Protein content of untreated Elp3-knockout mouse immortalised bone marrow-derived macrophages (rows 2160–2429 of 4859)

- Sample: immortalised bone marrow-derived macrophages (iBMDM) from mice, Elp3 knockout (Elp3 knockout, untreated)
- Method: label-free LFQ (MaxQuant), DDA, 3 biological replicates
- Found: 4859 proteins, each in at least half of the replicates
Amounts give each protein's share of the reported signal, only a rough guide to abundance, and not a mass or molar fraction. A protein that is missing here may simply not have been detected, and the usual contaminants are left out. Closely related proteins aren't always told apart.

RNA-binding protein 38 (Rbm38/Rbm24): 74 ppm; Signal transducer and transcription activator 6 (Stat6): 74 ppm; tRNA-dihydrouridine(47) synthase [NAD(P)(+)]-like (Dus3l): 74 ppm; Max-binding protein MNT (Mnt): 73 ppm; Small ribosomal subunit protein bS6m (Mrps6): 73 ppm; Signal recognition particle subunit SRP68 (Srp68): 73 ppm; Kinesin-like protein KIF11 (Kif11): 73 ppm; HIRA-interacting protein 3 (Hirip3): 73 ppm; RRP15-like protein (Rrp15): 73 ppm; Cyclic AMP-dependent transcription factor ATF-2 (Atf2): 73 ppm; Protein ELYS (Ahctf1): 73 ppm; EARP and GARP complex-interacting protein 1 (Eipr1): 73 ppm; Vacuolar protein sorting-associated protein VTA1 homolog (Vta1): 73 ppm; Transmembrane emp24 domain-containing protein 2 (Tmed2): 73 ppm; Glycerol-3-phosphate dehydrogenase 1-like protein (Gpd1l): 73 ppm; Eukaryotic translation initiation factor 4E type 2 (Eif4e2): 73 ppm; Cell division cycle-associated 7-like protein (Cdca7l): 73 ppm; Phosphatidylserine decarboxylase proenzyme, mitochondrial (Pisd): 73 ppm; Serum paraoxonase/lactonase 3 (Pon3): 73 ppm; Ribosomal RNA-processing protein 8 (Rrp8): 73 ppm; Monocyte differentiation antigen CD14 (Cd14): 73 ppm; Ribosomal biogenesis protein LAS1L (Las1l): 73 ppm; Mitogen-activated protein kinase kinase kinase kinase 4 (Map4k4): 72 ppm; Suppressor of tumorigenicity 14 protein homolog (St14): 72 ppm; REST corepressor 1 (Rcor1): 72 ppm; Double-stranded RNA-binding protein Staufen homolog 1 (Stau1): 72 ppm; Bromodomain-containing protein 2 (Brd2): 72 ppm; Sphingomyelin phosphodiesterase 4 (Smpd4): 72 ppm; Rab GTPase-binding effector protein 1 (Rabep1): 72 ppm; Nuclear pore complex protein Nup93 (Nup93): 72 ppm.
WD repeat-containing protein 3 (Wdr3): 72 ppm; Vacuolar protein sorting-associated protein 72 homolog (Vps72): 72 ppm; Tyrosine-protein phosphatase non-receptor type 12 (Ptpn12): 72 ppm; Phosphatidylinositol 3,4,5-trisphosphate-dependent Rac exchanger 1 protein (Prex1): 72 ppm; Polyhomeotic-like protein 2 (Phc2): 72 ppm; Reticulon-1 (Rtn1): 72 ppm; Protein FAM32A (Fam32a): 72 ppm; GMP reductase 2 (Gmpr2): 72 ppm; Splicing factor Cactin (Cactin): 72 ppm; Prolyl 4-hydroxylase subunit alpha-1 (P4ha1): 71 ppm; EMILIN-2 (Emilin2): 71 ppm; Beta-actin-like protein 2 (Actbl2): 71 ppm; Iron-sulfur cluster assembly enzyme ISCU (Iscu): 71 ppm; Heat shock 70 kDa protein 14 (Hspa14): 71 ppm; Nardilysin (Nrdc): 71 ppm; Spliceosome associated factor 3, U4/U6 recycling protein (Sart3): 71 ppm; Cytoplasmic aconitate hydratase (Aco1): 71 ppm; Pogo transposable element with ZNF domain (Pogz): 71 ppm; U3 small nucleolar RNA-associated protein 6 homolog (Utp6): 71 ppm; Ubiquitin carboxyl-terminal hydrolase 25 (Usp25): 71 ppm; Protein Abitram (Abitram): 71 ppm; Rho guanine nucleotide exchange factor 6 (Arhgef6): 71 ppm; Deoxyribose-phosphate aldolase (Dera): 71 ppm; Unconventional myosin-Ie (Myo1e): 71 ppm; Lipid droplet-regulating VLDL assembly factor AUP1 (Aup1): 71 ppm; Hexokinase-1 (Hk1): 71 ppm; Histone acetyltransferase KAT7 (Kat7): 71 ppm; Proteasome assembly chaperone 4 (Psmg4): 71 ppm; Protein tyrosine phosphatase type IVA 2 (Ptp4a2): 71 ppm; RNA-binding protein 12 (Rbm12): 71 ppm.
Complex I assembly factor ACAD9, mitochondrial (Acad9): 71 ppm; Pre-mRNA-processing factor 17 (Cdc40): 70 ppm; Probable cytosolic iron-sulfur protein assembly protein CIAO1 (Ciao1): 70 ppm; Splicing factor 3B subunit 4 (Sf3b4): 70 ppm; Protein TANC1 (Tanc1): 70 ppm; ATP-binding cassette sub-family B member 6 (Abcb6): 70 ppm; Protein SCO2 homolog, mitochondrial (Sco2): 70 ppm; CDK2-associated and cullin domain-containing protein 1 (Cacul1): 70 ppm; Hematopoietic prostaglandin D synthase (Hpgds): 70 ppm; Protein HTATIP2 (Htatip2): 70 ppm; Adenosine kinase (Adk): 70 ppm; Squalene monooxygenase (Sqle): 70 ppm; Sorting nexin-6 (Snx6): 70 ppm; WD repeat- and FYVE domain-containing protein 4 (Wdfy4): 70 ppm; WAS/WASL-interacting protein family member 1 (Wipf1): 70 ppm; Chromobox protein homolog 1 (Cbx1): 70 ppm; Cytochrome P450 20A1 (Cyp20a1): 70 ppm; BRCA1-A complex subunit RAP80 (Uimc1): 70 ppm; Large ribosomal subunit protein mL40 (Mrpl40): 70 ppm; D-dopachrome decarboxylase (Ddt): 70 ppm; Ubiquitin-conjugating enzyme E2 K (Ube2k): 70 ppm; [Pyruvate dehydrogenase [acetyl-transferring]]-phosphatase 2, mitochondrial (Pdp2): 70 ppm; ATPase family gene 2 protein homolog A (Afg2a): 69 ppm; Serine/arginine repetitive matrix protein 1 (Srrm1): 69 ppm; THO complex subunit 3 (Thoc3): 69 ppm; E3 ubiquitin-protein ligase UBR2 (Ubr2): 69 ppm; Glycerol kinase (Gk): 69 ppm; WD repeat-containing protein 44 (Wdr44): 69 ppm; C-type lectin domain family 10 member A (Clec10a): 69 ppm; Ribosome biogenesis protein SLX9 homolog (Slx9): 69 ppm.
Interferon-related developmental regulator 1 (Ifrd1): 69 ppm; Glutamate--cysteine ligase regulatory subunit (Gclm): 69 ppm; Tetratricopeptide repeat protein 5 (Ttc5): 69 ppm; Borealin (Cdca8): 69 ppm; Acidic leucine-rich nuclear phosphoprotein 32 family member E (Anp32e): 69 ppm; ADP-ribose pyrophosphatase, mitochondrial (Nudt9): 69 ppm; Receptor-interacting serine/threonine-protein kinase 3 (Ripk3): 69 ppm; TBC1 domain family member 15 (Tbc1d15): 69 ppm; Alpha-soluble NSF attachment protein (Napa): 69 ppm; E3 ubiquitin-protein ligase RING2 (Rnf2): 69 ppm; Vinculin (Vcl): 69 ppm; Flt3-interacting zinc finger protein 1 (Fiz1): 69 ppm; Alpha-mannosidase 2 (Man2a1): 69 ppm; Ubiquitin-like-conjugating enzyme ATG3 (Atg3): 68 ppm; Kelch domain-containing protein 4 (Klhdc4): 68 ppm; BAG family molecular chaperone regulator 3 (Bag3): 68 ppm; Regulation of nuclear pre-mRNA domain-containing protein 2 (Rprd2): 68 ppm; Puromycin-sensitive aminopeptidase (Npepps): 68 ppm; 2-oxoglutarate and iron-dependent oxygenase domain-containing protein 3 (Ogfod3): 68 ppm; RalBP1-associated Eps domain-containing protein 1 (Reps1): 68 ppm; Replication factor C subunit 3 (Rfc3): 68 ppm; Large ribosomal subunit protein eL33 (Rpl35a): 68 ppm; ATP-dependent clpX-like chaperone, mitochondrial (Clpx): 68 ppm; GTPase HRas (Hras): 68 ppm; CDK-activating kinase assembly factor MAT1 (Mnat1): 68 ppm; Ubiquitin-conjugating enzyme E2 D2 (Ube2d2/Ube2d3): 68 ppm; NADH dehydrogenase [ubiquinone] 1 alpha subcomplex subunit 2 (Ndufa2): 68 ppm; Sodium bicarbonate cotransporter 3 (Slc4a7): 68 ppm; Protein RER1 (Rer1): 68 ppm; Beta-hexosaminidase subunit alpha (Hexa): 68 ppm.
Deoxyribonuclease-2-alpha (Dnase2): 68 ppm; Protein transport protein Sec23B (Sec23b): 68 ppm; Transmembrane emp24 domain-containing protein 4 (Tmed4): 68 ppm; Zinc finger protein 24 (Znf24): 68 ppm; Proteasome subunit beta type-8 (Psmb8): 68 ppm; Pre-mRNA-splicing factor SYF1 (Xab2): 68 ppm; Anoctamin-10 (Ano10): 67 ppm; Vacuolar protein sorting-associated protein 52 homolog (Vps52): 67 ppm; Ras-related protein Rab-8B (Rab8b): 67 ppm; Poly [ADP-ribose] polymerase 2 (Parp2): 67 ppm; Acyl-CoA 6-desaturase (Fads2): 67 ppm; Phosphatidylinositol 5-phosphate 4-kinase type-2 gamma (Pip4k2c): 67 ppm; TYRO protein tyrosine kinase-binding protein (Tyrobp): 67 ppm; Replication protein A 70 kDa DNA-binding subunit (Rpa1): 67 ppm; Apoptosis inhibitor 5 (Api5): 67 ppm; 5'-3' exonuclease PLD4 (Pld4): 67 ppm; LYR motif-containing protein 4 (Lyrm4): 67 ppm; Nucleosome assembly protein 1-like 4 (Nap1l4): 67 ppm; Mitochondrial tRNA-specific 2-thiouridylase 1 (Trmu): 67 ppm; Melanoma inhibitory activity protein 2 (Mia2): 67 ppm; Oxysterol-binding protein-related protein 11 (Osbpl11): 67 ppm; 3-beta-hydroxysteroid-Delta(8),Delta(7)-isomerase (Ebp): 67 ppm; RNA-binding protein FXR1 (Fxr1): 67 ppm; RING-type E3 ubiquitin-protein ligase PPIL2 (Ppil2): 67 ppm; E3 ubiquitin-protein ligase RING1 (Ring1): 67 ppm; Vacuolar protein sorting-associated protein 26B (Vps26b): 67 ppm; E3 ubiquitin-protein ligase AMFR (Amfr): 67 ppm; Dipeptidase 2 (Dpep2): 67 ppm; Protein arginine N-methyltransferase 1 (Prmt1): 67 ppm; Dedicator of cytokinesis protein 10 (Dock10): 67 ppm.
Kinesin-like protein KIF15 (Kif15): 67 ppm; DnaJ homolog subfamily C member 8 (Dnajc8): 67 ppm; Chromobox protein homolog 5 (Cbx5): 66 ppm; Branched-chain alpha-ketoacid dehydrogenase kinase (Bckdk): 66 ppm; WD repeat-containing protein 26 (Wdr26): 66 ppm; Caspase recruitment domain-containing protein 11 (Card11): 66 ppm; Chromodomain-helicase-DNA-binding protein 1 (Chd1): 66 ppm; Pre-mRNA-splicing factor ISY1 homolog (Isy1): 66 ppm; Palmitoyltransferase ZDHHC13 (Zdhhc13): 66 ppm; V-type proton ATPase subunit H (Atp6v1h): 66 ppm; Nuclear receptor corepressor 2 (Ncor2): 66 ppm; Methyl-CpG-binding protein 2 (Mecp2): 66 ppm; Anaphase-promoting complex subunit 1 (Anapc1): 66 ppm; Zinc finger protein 787 (Znf787): 66 ppm; Sentrin-specific protease 3 (Senp3): 66 ppm; Integrator complex assembly factor WDR73 (Wdr73): 66 ppm; Protein misato homolog 1 (Msto1): 66 ppm; Sorting nexin-4 (Snx4): 66 ppm; Interferon-inducible double-stranded RNA-dependent protein kinase activator A (Prkra): 66 ppm; Vacuolar protein sorting-associated protein 18 homolog (Vps18): 66 ppm; GPI-anchor transamidase component GPAA1 (Gpaa1): 66 ppm; Histone deacetylase complex subunit SAP130 (Sap130): 66 ppm; Ribonuclease P protein subunit p29 (Pop4): 66 ppm; CDGSH iron-sulfur domain-containing protein 3, mitochondrial (Cisd3): 65 ppm; Ribonuclease H2 subunit C (Rnaseh2c): 65 ppm; PCI domain-containing protein 2 (Pcid2): 65 ppm; WASH complex subunit 1 (Washc1): 65 ppm; Friend leukemia integration 1 transcription factor (Fli1): 65 ppm; Glutathione S-transferase 3, mitochondrial (Mgst3): 65 ppm; Exportin-6 (Xpo6): 65 ppm.
Aldehyde dehydrogenase family 3 member A2 (Aldh3a2): 65 ppm; Peroxisomal acyl-coenzyme A oxidase 3 (Acox3): 65 ppm; Zinc finger and BTB domain-containing protein 7A (Zbtb7a): 65 ppm; Ribosomal protein S6 kinase alpha-1 (Rps6ka1): 65 ppm; LIM domain-containing protein 1 (Limd1): 65 ppm; Cytochrome b-245 light chain (Cyba): 65 ppm; Methionine-R-sulfoxide reductase B2, mitochondrial (Msrb2): 65 ppm; DBIRD complex subunit ZNF326 (Znf326): 65 ppm; Torsin-2A (Tor2a): 65 ppm; Suppressor of IKBKE 1 (Sike1): 65 ppm; FH1/FH2 domain-containing protein 1 (Fhod1): 65 ppm; Structural maintenance of chromosomes flexible hinge domain-containing protein 1 (Smchd1): 65 ppm; Lysine-specific histone demethylase 1A (Kdm1a): 65 ppm; Reticulocalbin-2 (Rcn2): 65 ppm; Tyrosine-protein phosphatase non-receptor type 11 (Ptpn11): 65 ppm; Protein MIX23 (Mix23): 65 ppm; Ubiquitin carboxyl-terminal hydrolase 9X (Usp9x): 65 ppm; Protein LLP homolog (Llph): 65 ppm; Pyridoxine-5'-phosphate oxidase (Pnpo): 65 ppm; Nucleoside diphosphate kinase homolog 7 (Nme7): 65 ppm; 28S rRNA (cytosine-C(5))-methyltransferase (Nsun5): 64 ppm; AT-rich interactive domain-containing protein 2 (Arid2): 64 ppm; Nuclear pore membrane glycoprotein 210 (Nup210): 64 ppm; eIF5-mimic protein 2 (Bzw1): 64 ppm; FAS-associated death domain protein (Fadd): 64 ppm; COMM domain-containing protein 9 (Commd9): 64 ppm; Probable RNA-binding protein 19 (Rbm19): 64 ppm; N-alpha-acetyltransferase 25, NatB auxiliary subunit (Naa25): 64 ppm; Voltage-gated potassium channel subunit beta-2 (Kcnab2): 64 ppm; Pentatricopeptide repeat-containing protein 2, mitochondrial (Ptcd2): 64 ppm.
Sp110 nuclear body protein (Sp110): 64 ppm; Cytochrome c oxidase subunit 6B1 (Cox6b1): 64 ppm; COP9 signalosome complex subunit 1 (Gps1): 64 ppm; Tyrosine-protein phosphatase non-receptor type 7 (Ptpn7): 64 ppm; Zinc finger HIT domain-containing protein 3 (Znhit3): 64 ppm; Leucine-rich repeat-containing protein 40 (Lrrc40): 64 ppm; GDP-fucose protein O-fucosyltransferase 2 (Pofut2): 64 ppm; Sprouty-related, EVH1 domain-containing protein 1 (Spred1): 64 ppm; Cullin-3 (Cul3): 64 ppm; Active breakpoint cluster region-related protein (Abr): 64 ppm; Integrator complex subunit 3 (Ints3): 64 ppm; Malonyl-CoA-acyl carrier protein transacylase, mitochondrial (Mcat): 64 ppm; Polycomb protein Suz12 (Suz12): 63 ppm; Nurim (Nrm): 63 ppm; tRNA pseudouridine synthase Pus10 (Pus10): 63 ppm; Beta-adrenergic receptor kinase 1 (Grk2): 63 ppm; Protein numb homolog (Numb): 63 ppm; Glutathione synthetase (Gss): 63 ppm; Neuropilin-1 (Nrp1): 63 ppm; Cell adhesion molecule 1 (Cadm1): 63 ppm; Exocyst complex component 1 (Exoc1): 63 ppm; Inactive tyrosine-protein kinase PEAK1 (Peak1): 63 ppm; Thioredoxin domain-containing protein 9 (Txndc9): 63 ppm; Cytoplasmic tRNA 2-thiolation protein 2 (Ctu2): 63 ppm; PEST proteolytic signal-containing nuclear protein (Pcnp): 63 ppm; Queuine tRNA-ribosyltransferase accessory subunit 2 (Qtrt2): 63 ppm; U3 small nucleolar RNA-associated protein 15 homolog (Utp15): 63 ppm; Pseudouridylate synthase RPUSD4, mitochondrial (Rpusd4): 63 ppm; Glutathione reductase, mitochondrial (Gsr): 63 ppm; Interleukin-1 receptor-associated kinase 4 (Irak4): 63 ppm.
Disintegrin and metalloproteinase domain-containing protein 17 (Adam17): 63 ppm; SUN domain-containing protein 1 (Sun1): 63 ppm; Constitutive coactivator of PPAR-gamma-like protein 1 (FAM120A): 63 ppm; Plexin domain-containing protein 1 (Plxdc1): 63 ppm; Enhancer of mRNA-decapping protein 3 (Edc3): 63 ppm; Neuroguidin (Ngdn): 63 ppm; Double-strand-break repair protein rad21 homolog (Rad21): 63 ppm; RNA-binding protein 15 (Rbm15): 63 ppm; YLP motif-containing protein 1 (Ylpm1): 63 ppm; Thioredoxin-related transmembrane protein 1 (Tmx1): 62 ppm; DNA-directed RNA polymerase II subunit RPB7 (Polr2g): 62 ppm; DDRGK domain-containing protein 1 (Ddrgk1): 62 ppm; Microfibrillar-associated protein 1B (Mfap1b/Mfap1a): 62 ppm; Integrator complex subunit 5 (Ints5): 62 ppm; Programmed cell death protein 10 (Pdcd10): 62 ppm; Cyclic AMP-dependent transcription factor ATF-1 (Atf1): 62 ppm; Liprin-beta-1 (Ppfibp1): 62 ppm; DNA topoisomerase 2-beta (Top2b): 62 ppm; Metal-response element-binding transcription factor 2 (Mtf2): 62 ppm; Kinesin light chain 1 (Klc1): 62 ppm; NADH dehydrogenase [ubiquinone] 1 alpha subcomplex subunit 5 (Ndufa5): 62 ppm; Large ribosomal subunit protein bL28m (Mrpl28): 62 ppm; Small ribosomal subunit protein mS35 (Mrps35): 62 ppm; Protein SCO1 homolog, mitochondrial (Sco1): 62 ppm; WW domain-containing adapter protein with coiled-coil (Wac): 62 ppm; DNA-directed RNA polymerase I subunit RPA43 (Polr1f): 62 ppm; Oxidoreductase NAD-binding domain-containing protein 1 (Oxnad1): 62 ppm; Xaa-Pro aminopeptidase 3 (Xpnpep3): 62 ppm; Neurofibromin (Nf1): 62 ppm; Centrin-3 (Cetn3): 62 ppm.